WASL (WASP like actin nucleation promoting factor), Macaca fascicularis

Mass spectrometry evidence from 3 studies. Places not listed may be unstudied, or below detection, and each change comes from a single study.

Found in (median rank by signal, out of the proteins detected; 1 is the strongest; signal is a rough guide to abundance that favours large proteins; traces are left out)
  liver	no. 1800 of 4300 (1 study)
  cerebral cortex	no. 2000 of 5300 (1 study)
  spinal cord	no. 2300 of 5200 (1 study)

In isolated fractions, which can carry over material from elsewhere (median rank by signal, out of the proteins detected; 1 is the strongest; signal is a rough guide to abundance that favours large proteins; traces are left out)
  cerebral cortex, synaptosomes	no. 840 of 7900 (1 study)